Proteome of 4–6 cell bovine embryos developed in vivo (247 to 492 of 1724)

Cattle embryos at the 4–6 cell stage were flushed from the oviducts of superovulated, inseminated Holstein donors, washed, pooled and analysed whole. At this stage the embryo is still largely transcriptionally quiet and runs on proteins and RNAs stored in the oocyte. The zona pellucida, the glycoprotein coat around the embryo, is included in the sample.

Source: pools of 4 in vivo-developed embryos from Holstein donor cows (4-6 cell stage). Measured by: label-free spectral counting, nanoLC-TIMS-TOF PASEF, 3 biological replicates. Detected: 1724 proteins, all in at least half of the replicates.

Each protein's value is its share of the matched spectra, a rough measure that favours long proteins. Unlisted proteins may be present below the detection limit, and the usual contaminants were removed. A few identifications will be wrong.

| gene name | accession | name | abundance (ppm) | detected in |
| --- | --- | --- | --- | --- |
| DSTN | Q5E9D5 | Destrin | 880 | 3/3 |
| HSPA4L | A0A3Q1M7L5 | Heat shock protein family A (Hsp70) member 4 like | 880 | 3/3 |
| ACAD9 | A0A3Q1MP25 | Acyl-CoA dehydrogenase family member 9 | 870 | 3/3 |
| KPNA7 | C1JZ66 | Importin subunit alpha-8 | 870 | 3/3 |
| IDH3A | Q148J8 | Isocitrate dehydrogenase | 870 | 3/3 |
| NIPSNAP2 | Q3SWX4 | Glioblastoma amplified sequence | 860 | 3/3 |
| GOT2 | P12344 | Aspartate aminotransferase, mitochondrial | 860 | 3/3 |
| SUCLG2 | Q3MHX5 | Succinate--CoA ligase [GDP-forming] subunit beta, mitochondrial | 850 | 3/3 |
| CAPZA1 | A4FUA8 | F-actin-capping protein subunit alpha-1 | 850 | 3/3 |
| FUCA1 | Q2KIM0 | Tissue alpha-L-fucosidase | 850 | 3/3 |
| PLAA | A7Z055 | PLAA protein | 850 | 3/3 |
| LAMP2 | A0A3Q1N8P4 | Lysosomal associated membrane protein 2 | 840 | 3/3 |
| HTRA1 | F1N152 | Serine protease HTRA1 | 840 | 3/3 |
| ALDH1A1 | P48644 | Aldehyde dehydrogenase 1A1 | 840 | 3/3 |
| CYB5A | P00171 | Cytochrome b5 | 840 | 3/3 |
| AK3 | P08760 | GTP:AMP phosphotransferase AK3, mitochondrial | 840 | 3/3 |
| PGK1 | Q3T0P6 | Phosphoglycerate kinase 1 | 830 | 3/3 |
| ACSL5 | Q1LZF6 | Acyl-CoA synthetase long-chain family member 5 | 830 | 3/3 |
| GAS6 | F1MZ40 | Growth arrest specific 6 | 820 | 3/3 |
| TDRKH | F1MUI1 | Tudor and KH domain containing | 820 | 3/3 |
| ASTL | F1MP41 | Metalloendopeptidase | 820 | 3/3 |
| ENSEMBL:ENSBTAP00000024462 | ENSEMBL:ENSBTAP00000024462 | (Bos taurus) 47 kDa protein | 820 | 3/3 |
| COPG1 | P53620 | Coatomer subunit gamma-1 | 820 | 3/3 |
| RALB | A5D977 | Small monomeric GTPase | 820 | 3/3 |
| ATP5PO | P13621 | ATP synthase peripheral stalk subunit OSCP, mitochondrial | 820 | 3/3 |
| ANXA5 | P81287 | Annexin A5 | 820 | 3/3 |
| LGALS1 | P11116 | Galectin-1 | 810 | 3/3 |
| PARK7 | Q5E946 | Parkinson disease protein 7 homolog | 810 | 3/3 |
| DNM1L | Q2KIA5 | Dynamin-1-like protein | 810 | 3/3 |
| NDUFS3 | P23709 | NADH dehydrogenase [ubiquinone] iron-sulfur protein 3, mitochondrial | 810 | 3/3 |
| CCT5 | F1MWD3 | Chaperonin containing TCP1 subunit 5 | 800 | 3/3 |
| NPM1 | Q3T160 | Nucleophosmin | 800 | 3/3 |
| PFN1 | P02584 | Profilin-1 | 800 | 3/3 |
| LMAN2 | A6QP36 | LMAN2 protein | 800 | 3/3 |
| PDCD6IP | E1BKM4 | Programmed cell death 6 interacting protein | 790 | 3/3 |
| KIF23 | F6RPS1 | Kinesin family member 23 | 790 | 3/3 |
| GSR | E1BKZ1 | Glutathione reductase | 790 | 3/3 |
| ITPR1 | F1MX21 | Inositol 1,4,5-trisphosphate receptor type 1 | 780 | 3/3 |
| CHCHD3 | Q5E9D3 | MICOS complex subunit MIC19 | 780 | 3/3 |
| AURKA | Q2TA06 | Aurora kinase A | 780 | 3/3 |
| ANXA11 | P27214 | Annexin A11 | 780 | 3/3 |
| NPM2 | G3N327 | Nucleophosmin/nucleoplasmin 2 | 770 | 3/3 |
| VPS35 | Q2HJG5 | Vacuolar protein sorting-associated protein 35 | 770 | 3/3 |
| PPIA | P62935 | Peptidyl-prolyl cis-trans isomerase A | 760 | 3/3 |
| NT5E | A0A3Q1MCG3 | Ecto-5'-nucleotidase | 760 | 3/3 |
| SACM1L | A6QL88 | Phosphatidylinositol-3-phosphatase SAC1 | 750 | 3/3 |
| DNAJA3 | A0A3Q1N9H8 | Uncharacterized protein | 750 | 3/3 |
| ARF1/ARF3 | P84080 | ADP-ribosylation factor 1 | 750 | 3/3 |
| CSE1L | A5D785 | Exportin-2 | 750 | 3/3 |
| VAMP3 | Q2KJD2 | Vesicle-associated membrane protein 3 | 740 | 3/3 |
| HSPG2 | F1MER7 | Heparan sulfate proteoglycan 2 | 740 | 3/3 |
| DDX3X | G5E631 | RNA helicase | 740 | 3/3 |
| SERPINA3-7 | A0A0A0MP92 | Serpin A3-7 | 740 | 3/3 |
| ATP6AP2 | P81134 | Renin receptor | 740 | 3/3 |
| RAB21 | Q17R06 | Ras-related protein Rab-21 | 740 | 3/3 |
| CPT2 | Q2KJB7 | Carnitine O-palmitoyltransferase 2, mitochondrial | 740 | 3/3 |
| HNRNPF | Q5E9J1 | Heterogeneous nuclear ribonucleoprotein F | 740 | 3/3 |
| PCNA | Q3ZBW4 | Proliferating cell nuclear antigen | 730 | 3/3 |
| CCNI2 | E1BC90 | Cyclin I family member 2 | 730 | 3/3 |
| PDHA1 | A7MB35 | Pyruvate dehydrogenase E1 component subunit alpha, somatic form, mitochondrial | 730 | 3/3 |
| STX12 | A7MAZ2 | STX12 protein | 730 | 3/3 |
| PRDX5 | Q9BGI1 | Peroxiredoxin-5, mitochondrial | 730 | 3/3 |
| ATP5F1C | P05631 | ATP synthase F(1) complex subunit gamma, mitochondrial | 730 | 3/3 |
| SLC25A4 | P02722 | ADP/ATP translocase 1 | 720 | 3/3 |
| SOD3 | F6R4N7 | Superoxide dismutase | 720 | 3/3 |
| PGD | A0A3S5ZPM3 | 6-phosphogluconate dehydrogenase, decarboxylating | 720 | 3/3 |
| SCFD1 | E1BG76 | Sec1 family domain containing 1 | 710 | 3/3 |
| AHCY | Q3MHL4 | Adenosylhomocysteinase | 710 | 3/3 |
| PSMD11 | Q2KI42 | 26S proteasome non-ATPase regulatory subunit 11 | 710 | 3/3 |
| KRT8 | P05786 | Keratin, type II cytoskeletal 8 | 710 | 3/3 |
| SSBP1 | F1N1S0 | Single-stranded DNA-binding protein, mitochondrial | 710 | 3/3 |
| ETFB | Q2TBV3 | Electron transfer flavoprotein subunit beta | 710 | 3/3 |
| SLC25A12 | A0A3Q1M9V5 | Solute carrier family 25 member 12 | 710 | 3/3 |
| GALK1 | A6H768 | Galactokinase | 700 | 3/3 |
| ERLIN2 | Q1RMU4 | Erlin-2 | 700 | 3/3 |
| SURF4 | A7YY49 | Surfeit locus protein 4 | 700 | 3/3 |
| LAMP1 | Q05204 | Lysosome-associated membrane glycoprotein 1 | 700 | 3/3 |
| CISD1 | Q3ZBU2 | CDGSH iron-sulfur domain-containing protein 1 | 700 | 3/3 |
| GPC1 | G3X745 | Glypican-1 | 690 | 3/3 |
| ITGB4 | A0A3Q1MRM3 | Integrin beta | 690 | 3/3 |
| JUP | Q8SPJ1 | Junction plakoglobin | 690 | 3/3 |
| MYO1C | Q27966 | Unconventional myosin-Ic | 690 | 3/3 |
| SERPINA3-2/SERPINA3-1 | A2I7M9 | Serpin A3-2 | 680 | 3/3 |
| TUBB3 | Q2T9S0 | Tubulin beta-3 chain | 680 | 3/3 |
| AGT | P01017 | Angiotensinogen | 680 | 3/3 |
| MYL6 | P60661 | Myosin light polypeptide 6 | 680 | 3/3 |
| EEF2 | Q3SYU2 | Elongation factor 2 | 680 | 3/3 |
| PSMC3 | F1MWE0 | Proteasome 26S subunit, ATPase 3 | 680 | 3/3 |
| NNT | P11024 | NAD(P) transhydrogenase, mitochondrial | 680 | 3/3 |
| TBCD | Q28205 | Tubulin-specific chaperone D | 670 | 3/3 |
| CLIC4 | Q9XSA7 | Chloride intracellular channel protein 4 | 670 | 3/3 |
| UCHL3 | Q2TBG8 | Ubiquitin carboxyl-terminal hydrolase isozyme L3 | 670 | 3/3 |
| NAP1L4 | Q2TA40 | Nucleosome assembly protein 1-like 4 | 660 | 3/3 |
| RPLP2 | P42899 | Large ribosomal subunit protein P2 | 660 | 3/3 |
| RAB18 | Q0IIG8 | Ras-related protein Rab-18 | 660 | 3/3 |
| TF | Q29443 | Serotransferrin | 660 | 3/3 |
| YBX2 | A0A3Q1LU70 | Y-box binding protein 2 | 660 | 3/3 |
| DHODH | Q5E9W3 | Dihydroorotate dehydrogenase (quinone), mitochondrial | 660 | 3/3 |
| UTS2B | E1BJI3 | Urotensin 2B | 650 | 3/3 |
| ATP5PD | P13620 | ATP synthase peripheral stalk subunit d, mitochondrial | 650 | 3/3 |
| CFL1 | Q5E9F7 | Cofilin-1 | 650 | 3/3 |
| FMNL2 | A0A3Q1LSX9 | Formin-like protein 2 | 650 | 3/3 |
| FLOT2 | A6QLR4 | Flotillin-2 | 640 | 3/3 |
| GFPT1 | F1MZY2 | Glutamine--fructose-6-phosphate transaminase (isomerizing) | 640 | 3/3 |
| TBL2 | Q0P5H6 | Transducin (Beta)-like 2 | 640 | 3/3 |
| SPTBN1 | F1MYC9 | Spectrin beta chain | 640 | 3/3 |
| IGFBP3 | P20959 | Insulin-like growth factor-binding protein 3 | 640 | 3/3 |
| GNB1 | P62871 | Guanine nucleotide-binding protein G(I)/G(S)/G(T) subunit beta-1 | 640 | 3/3 |
| CYB5R1 | Q3MHW9 | NADH-cytochrome b5 reductase 1 | 640 | 3/3 |
| ADA | P56658 | Adenosine deaminase | 640 | 3/3 |
| LARS1 | A0A3S5ZPT9 | Leucyl-tRNA synthetase | 640 | 3/3 |
| VIM | P48616 | Vimentin | 630 | 3/3 |
| TLN2 | F1MQI1 | Talin 2 | 630 | 3/3 |
| RAB5A | Q0IIG7 | Ras-related protein Rab-5A | 630 | 3/3 |
| Ociad1 | Q5E948 | OCIA domain-containing protein 1 | 630 | 3/3 |
| HSPE1 | P61603 | 10 kDa heat shock protein, mitochondrial | 630 | 3/3 |
| ARMC10 | E1B717 | Armadillo repeat containing 10 | 630 | 3/3 |
| ANXA6 | P79134 | Annexin A6 | 630 | 3/3 |
| YWHAQ | Q3SZI4 | 14-3-3 protein theta | 630 | 3/3 |
| PNP | P55859 | Purine nucleoside phosphorylase | 630 | 3/3 |
| YWHAB | P68250 | 14-3-3 protein beta/alpha | 620 | 3/3 |
| WEE2 | F1MZD1 | Wee1-like protein kinase | 620 | 3/3 |
| PACSIN2 | Q1RMR9 | Protein kinase C and casein kinase substrate in neurons 2 | 620 | 3/3 |
| CNP | P06623 | 2',3'-cyclic-nucleotide 3'-phosphodiesterase | 620 | 3/3 |
| STAT3 | F1MX38 | Signal transducer and activator of transcription | 620 | 3/3 |
| ABHD11 | Q3SZ73 | sn-1-specific diacylglycerol lipase ABHD11 | 620 | 3/3 |
| DCTN1 | A0A3Q1M3Y3 | Dynactin subunit 1 | 610 | 3/3 |
| SOD2 | P41976 | Superoxide dismutase [Mn], mitochondrial | 610 | 3/3 |
| ACADVL | P48818 | Very long-chain specific acyl-CoA dehydrogenase, mitochondrial | 610 | 3/3 |
| SERPINA1 | P34955 | Alpha-1-antiproteinase | 610 | 3/3 |
| BPGM | Q3T014 | Bisphosphoglycerate mutase | 610 | 3/3 |
| PGS1 | Q2KJ28 | CDP-diacylglycerol--glycerol-3-phosphate 3-phosphatidyltransferase, mitochondrial | 610 | 3/3 |
| EEF1B | Q5E983 | Elongation factor 1-beta | 610 | 3/3 |
| SYPL1 | A0A3S5ZPC1 | Synaptophysin like 1 | 610 | 3/3 |
| AP2B1 | P63009 | AP-2 complex subunit beta | 600 | 3/3 |
| SELENBP1 | Q2KJ32 | Methanethiol oxidase | 600 | 3/3 |
| FDPS | Q8WMY2 | Farnesyl pyrophosphate synthase | 600 | 3/3 |
| MESD | Q3T0U1 | LRP chaperone MESD | 600 | 3/3 |
| CTNNB1 | Q0VCX4 | Catenin beta-1 | 600 | 3/3 |
| HSD17B1 | Q1JQD0 | Estradiol 17-beta-dehydrogenase | 600 | 3/3 |
| NDUFAF4 | A4FUH5 | NADH dehydrogenase [ubiquinone] 1 alpha subcomplex assembly factor 4 | 590 | 3/3 |
| H2AC20 | A1A4R1 | Histone H2A type 2-C | 590 | 3/3 |
| GDI2 | P50397 | Rab GDP dissociation inhibitor beta | 590 | 3/3 |
| HADH | F1N338 | Hydroxyacyl-CoA dehydrogenase | 590 | 3/3 |
| TMX1 | Q0Z7W6 | Thioredoxin-related transmembrane protein 1 | 590 | 3/3 |
| SIL1 | Q32KV6 | Nucleotide exchange factor SIL1 | 590 | 3/3 |
| KRT19 | P08728 | Keratin, type I cytoskeletal 19 | 590 | 3/3 |
| PPIB | P80311 | Peptidyl-prolyl cis-trans isomerase B | 590 | 3/3 |
| HTATIP2 | Q3SX02 | HIV-1 Tat interactive protein 2 | 590 | 3/3 |
| ATL3 | A5PJD6 | ATL3 protein | 590 | 3/3 |
| CS | Q29RK1 | Citrate synthase, mitochondrial | 590 | 3/3 |
| CARS2 | Q2KIF8 | Cysteine--tRNA ligase, mitochondrial | 590 | 3/3 |
| ATP6V0A1 | Q29466 | V-type proton ATPase 116 kDa subunit a 1 | 590 | 3/3 |
| ACADSB | Q5EAD4 | Short/branched chain specific acyl-CoA dehydrogenase, mitochondrial | 590 | 3/3 |
| RARS1 | A7YW98 | Arginine--tRNA ligase, cytoplasmic | 580 | 3/3 |
| AAAS | F6QCG0 | Aladin WD repeat nucleoporin | 580 | 3/3 |
| ITIH2 | A5D7R6 | ITIH2 protein | 580 | 3/3 |
| EIF4G1 | F1MX04 | Eukaryotic translation initiation factor 4 gamma 1 | 580 | 3/3 |
| ATIC | Q0VCK0 | Bifunctional purine biosynthesis protein ATIC | 580 | 3/3 |
| PRKCSH | Q28034 | Glucosidase 2 subunit beta | 580 | 3/3 |
| CHP1 | Q3SYS6 | Calcineurin B homologous protein 1 | 570 | 3/3 |
| SPG21 | Q8MJJ1 | Maspardin | 570 | 3/3 |
| GRHPR | F1MB84 | Glyoxylate and hydroxypyruvate reductase | 570 | 3/3 |
| APOO | Q148H0 | MICOS complex subunit MIC26 | 570 | 3/3 |
| NSFL1C | Q3SZC4 | NSFL1 cofactor p47 | 570 | 3/3 |
| FABP3 | P10790 | Fatty acid-binding protein, heart | 560 | 3/3 |
| CCDC6 | F1N091 | Coiled-coil domain containing 6 | 560 | 3/3 |
| LGALS3 | A6QLZ0 | Galectin | 560 | 3/3 |
| CKB | Q5EA61 | Creatine kinase B-type | 560 | 3/3 |
| BPIFB1 | Q8SPF8 | BPI fold-containing family B member 1 | 560 | 3/3 |
| CRAT | Q08DN5 | Carnitine O-acetyltransferase | 550 | 3/3 |
| RAB3D | A0A3Q1MDS4 | Ras-related protein Rab-3 | 550 | 3/3 |
| GSTP1 | P28801 | Glutathione S-transferase P | 550 | 3/3 |
| USO1 | P41541 | General vesicular transport factor p115 | 550 | 3/3 |
| FGB | P02676 | Fibrinogen beta chain | 550 | 3/3 |
| ESD | Q08E20 | S-formylglutathione hydrolase | 550 | 3/3 |
| ATP6V1B2 | P31408 | V-type proton ATPase subunit B, brain isoform | 550 | 3/3 |
| EEA1 | A0A3Q1M5J6 | Early endosome antigen 1 | 550 | 3/3 |
| RPS3 | Q3T169 | Small ribosomal subunit protein uS3 | 540 | 3/3 |
| AGK | A0A3Q1MFM9 | Acylglycerol kinase | 540 | 3/3 |
| EPRS1 | A0A3Q1MKR2 | Glutamyl-tRNA synthetase | 540 | 3/3 |
| ACSL3 | F1MEX9 | Acyl-CoA synthetase long chain family member 3 | 540 | 3/3 |
| RAB3GAP2 | G5E601 | RAB3 GTPase activating non-catalytic protein subunit 2 | 540 | 3/3 |
| YWHAG | P68252 | 14-3-3 protein gamma | 540 | 3/3 |
| CD81 | Q3ZCD0 | CD81 antigen | 540 | 3/3 |
| G5E513 | G5E513 | Ig mu chain C region | 540 | 3/3 |
| PDHX | P22439 | Pyruvate dehydrogenase protein X component | 540 | 3/3 |
| NDUFAB1 | P52505 | Acyl carrier protein, mitochondrial | 540 | 3/3 |
| ALDOA | A0A3Q1LMG1 | Fructose-bisphosphate aldolase | 530 | 3/3 |
| ARCN1 | P53619 | Coatomer subunit delta | 530 | 3/3 |
| GRPEL1 | Q3SZC1 | GrpE protein homolog 1, mitochondrial | 530 | 3/3 |
| ABHD12 | Q08DW9 | Lysophosphatidylserine lipase ABHD12 | 530 | 3/3 |
| PCMT1 | P15246 | Protein-L-isoaspartate(D-aspartate) O-methyltransferase | 520 | 3/3 |
| SKP1 | Q3ZCF3 | S-phase kinase-associated protein 1 | 520 | 3/3 |
| IDH1 | Q9XSG3 | Isocitrate dehydrogenase [NADP] cytoplasmic | 520 | 3/3 |
| GHDC | F1MRP0 | GH3 domain containing | 520 | 3/3 |
| GOLGA3 | E1B970 | Golgin A3 | 520 | 3/3 |
| REXO2 | A2VE52 | Oligoribonuclease, mitochondrial | 520 | 3/3 |
| WDR1 | Q2KJH4 | WD repeat-containing protein 1 | 520 | 3/3 |
| NCL | E1B8K6 | Nucleolin | 520 | 3/3 |
| AP2A2 | Q0VCK5 | AP-2 complex subunit alpha-2 | 520 | 3/3 |
| ACTC1 | Q3ZC07 | Actin, alpha cardiac muscle 1 | 510 | 2/3 |
| LMNA | F1MYG5 | Lamin A/C | 510 | 2/3 |
| SVIL | O46385 | Supervillin | 510 | 3/3 |
| GBA1 | Q2KHZ8 | Lysosomal acid glucosylceramidase | 510 | 3/3 |
| TIMM13 | A1A4M0 | Mitochondrial import inner membrane translocase subunit | 510 | 3/3 |
| PDXDC1 | A7MBC2 | Pyridoxal-dependent decarboxylase domain-containing protein 1 | 510 | 3/3 |
| ME2 | A0A3Q1MWG7 | Malic enzyme | 510 | 3/3 |
| ATP2C1 | P57709 | Calcium-transporting ATPase type 2C member 1 | 510 | 3/3 |
| VAMP7 | Q17QI5 | Vesicle-associated membrane protein 7 | 500 | 3/3 |
| SHMT2 | Q3SZ20 | Serine hydroxymethyltransferase, mitochondrial | 500 | 3/3 |
| CALM | P62157 | Calmodulin | 500 | 3/3 |
| PSMC5 | P62194 | 26S proteasome regulatory subunit 8 | 500 | 3/3 |
| DCTN2 | Q3ZCF0 | Dynactin subunit 2 | 500 | 3/3 |
| H2BC12 | P62808 | Histone H2B type 1 | 500 | 2/3 |
| TPD52L2 | A0A3Q1MQD7 | TPD52 like 2 | 500 | 3/3 |
| MT-CO2 | P68530 | Cytochrome c oxidase subunit 2 | 500 | 3/3 |
| RAP1B | P61223 | Ras-related protein Rap-1b | 500 | 3/3 |
| SLC25A1 | A0A3Q1MTZ5 | Tricarboxylate transport protein, mitochondrial | 500 | 3/3 |
| USP9X | G5E630 | Ubiquitinyl hydrolase 1 | 500 | 3/3 |
| DDOST | A6QPY0 | Dolichyl-diphosphooligosaccharide--protein glycosyltransferase 48 kDa subunit | 500 | 3/3 |
| G3N0V0 | G3N0V0 | Uncharacterized protein | 500 | 3/3 |
| RPLP0 | F1MDN4 | 60S acidic ribosomal protein P0 | 500 | 3/3 |
| TWF1 | Q56JV6 | Twinfilin-1 | 490 | 3/3 |
| RUVBL2 | Q2TBU9 | RuvB-like 2 | 490 | 3/3 |
| AK4 | Q0VCP1 | Adenylate kinase 4, mitochondrial | 480 | 3/3 |
| KRT18 | F6S1Q0 | Keratin 18 | 480 | 3/3 |
| ERP44 | Q3T0L2 | Endoplasmic reticulum resident protein 44 | 480 | 3/3 |
| ITIH4 | Q3T052 | Inter-alpha-trypsin inhibitor heavy chain H4 | 480 | 3/3 |
| DNAJC3 | Q27968 | DnaJ homolog subfamily C member 3 | 480 | 3/3 |
| HSD17B10 | O02691 | 3-hydroxyacyl-CoA dehydrogenase type-2 | 480 | 3/3 |
| ARL8B | Q2KI07 | ADP-ribosylation factor-like protein 8B | 470 | 3/3 |
| IARS1 | A7MBC5 | Isoleucyl-tRNA synthetase | 470 | 3/3 |
| DYNC1I2 | Q0III3 | Cytoplasmic dynein 1 intermediate chain 2 | 470 | 3/3 |
| TAGLN | Q9TS87 | Transgelin | 470 | 2/3 |
| FHIT | Q1KZG4 | Bis(5'-adenosyl)-triphosphatase | 470 | 3/3 |
| SDHA | P31039 | Succinate dehydrogenase [ubiquinone] flavoprotein subunit, mitochondrial | 470 | 3/3 |
| PARL | Q2KHV4 | Presenilin-associated rhomboid-like protein, mitochondrial | 470 | 3/3 |
| ABCB7 | A0A3Q1MUB7 | ATP binding cassette subfamily B member 7 | 470 | 3/3 |
| TSG101 | A3KN51 | TSG101 protein | 470 | 3/3 |
| FKBP2 | Q32PA9 | Peptidyl-prolyl cis-trans isomerase FKBP2 | 460 | 3/3 |
| SFXN4 | Q3T0M2 | Sideroflexin-4 | 460 | 3/3 |
| DPM1 | Q1JQ93 | Dolichol-phosphate mannosyltransferase subunit 1 | 460 | 3/3 |
| GSN | Q3SX14 | Gelsolin | 460 | 3/3 |
| ANXA1 | P46193 | Annexin A1 | 460 | 3/3 |
| LOC100295712 | F6RP72 | Tubulin alpha chain | 460 | 3/3 |